Title: Baz2a Bromodomain adjacent to zinc finger domain protein 2B, Rattus norvegicus

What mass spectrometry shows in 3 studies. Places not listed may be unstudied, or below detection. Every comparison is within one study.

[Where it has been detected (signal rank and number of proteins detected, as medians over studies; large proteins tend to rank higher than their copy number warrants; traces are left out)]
• heart primordium: rank 1800 of 7200 (1 study)
• primitive heart tube: rank 3100 of 7100 (1 study)
• INS-1E cells: rank 6500 of 10000 (1 study)

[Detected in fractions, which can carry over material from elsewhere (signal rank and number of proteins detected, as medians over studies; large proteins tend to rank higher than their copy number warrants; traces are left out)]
• INS-1E cells, nucleus: rank 2000 of 9300 (1 study)

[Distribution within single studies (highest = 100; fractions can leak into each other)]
• fractions of INS-1E cells: nucleus 100, whole 8, membranes 5

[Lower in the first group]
• rat INS-1E insulinoma cells; thapsigargin 200 nM (16 h) vs untreated: 1.8× (n=2)
• rat INS-1E insulinoma cells; thapsigargin 200 nM (24 h) vs untreated: 1.8× (n=2)

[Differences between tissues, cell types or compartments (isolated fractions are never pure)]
• Rattus norvegicus INS-1E cells; nucleus vs total lysate: 12× higher (n=3)